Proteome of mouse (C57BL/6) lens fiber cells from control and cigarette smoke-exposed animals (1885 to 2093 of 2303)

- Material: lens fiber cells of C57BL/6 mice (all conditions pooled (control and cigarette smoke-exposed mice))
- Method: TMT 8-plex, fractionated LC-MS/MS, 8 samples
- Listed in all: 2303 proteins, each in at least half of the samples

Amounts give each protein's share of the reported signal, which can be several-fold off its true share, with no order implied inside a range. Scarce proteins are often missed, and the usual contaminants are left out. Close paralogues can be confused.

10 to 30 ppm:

- 153
- 1700037H04Rik
- 5730455P16Rik
- Abcc1
- Acaca
- Acin1
- Acox1
- Acyp2
- Adam10
- Afg2a
- Ago1
- Ago2
- Akt3
- Alkbh3
- Araf
- Arfgef1
- Arhgef7
- Arl8b
- Armh3
- Atg4a-ps
- Banf1
- Bcas3
- Cadm2
- Calu
- Cast
- Ccdc69
- Ccnd3
- Ccng1
- Cd99l2
- Cdc123
- Cdv3
- Cfap20
- Cfap300
- Clasp2
- Cpeb2
- Cry2
- Cyc1
- Dcaf8
- Dcun1d2
- Ddx39a
- Dera
- Dgkg
- Dlg1
- Dnajc24
- Dph6
- Dpp9
- Drg1
- Dtna
- Dync1i2
- Dynlt1
- Eef1akmt2
- Egln1
- Eif1a
- Eif4e3
- Elp4
- Eml4
- Enah
- Ephx1
- Exosc2
- Fem1al
- Fntb
- Fryl
- Gabpa
- Ganc
- Gdpd3
- Get4
- Gfap
- Glmn
- Gna12
- Gorasp2
- Gpsm1
- Gsk3b
- Hadha
- Hcfc1
- Hdac3
- Herpud1
- Hibch
- Hk1
- Hmgn5
- Hnrnpdl
- Hs1bp3
- Hsd17b7
- Hsdl2
- Htra1
- Htt
- Hyou1
- Il18
- Inpp1
- Iqcb1
- Isoc2a
- Isyna1
- Kdm1a
- Kdsr
- Kif13b
- Klhdc8b
- Lacc1
- Lamtor2
- Lrmda
- Lrsam1
- Lsm2
- Map2k3
- Map2k6
- Map3k5
- Mapk14
- Mapk8ip3
- Meak7
- Minpp1
- Mms19
- Mob1b
- Mthfd1l
- Mtmr3
- Mturn
- Myo9b
- Naa20
- Ncdn
- Ncstn
- Ndufa5
- Ndufs3
- Nmd3
- Nop56
- Nop58
- Nsun2
- Numa1
- Nup37
- Oard1
- Ocrl
- Osbpl1a
- Osbpl6
- Oscp1
- Ostf1
- Paip2
- Pdhb
- Pdpk1
- Pex5
- Pex7
- Pik3r4
- Ppat
- Ppp1r1a
- Ppp2r2d
- Ppp2r5d
- Ppp6c
- Prickle1
- Prkar1b
- Prmt9
- Prorsd1
- Psph
- Pter
- Rapgef2
- Rbm45
- Renbp
- Rex1bd
- Ripk2
- Rpa3
- Samhd1
- Sec11a
- Sh3bgr
- Slc25a36
- Smdt1
- Snap91
- Snrpe
- Sqstm1
- Srp54c
- Srpk2
- Stam2
- Stk3
- Tax1bp1
- Taz
- Tbc1d23
- Tbl1xr1
- Tcea1
- Tcp11l1
- Ten1
- Thumpd1
- Timm17b
- Tjp2
- Tmed10
- Traf3
- Trappc6a
- Trappc8
- Trappc9
- Trim2
- Triobp
- Trit1
- Trmt11
- Trnt1
- Tsc22d2
- Tubb4a
- Tubgcp4
- Txn2
- Ube2e2
- Uckl1
- Unc13b
- Upf2
- Uqcrq
- Urod
- Utrn
- Vipas39
- Vma22
- Vps28
- Vps33a
- Vps39
- Washc4
- Wdr45
- Wdr54
- Wdr7
- Wnt7b
- Zc3h15
- Zpr1
- Zyg11b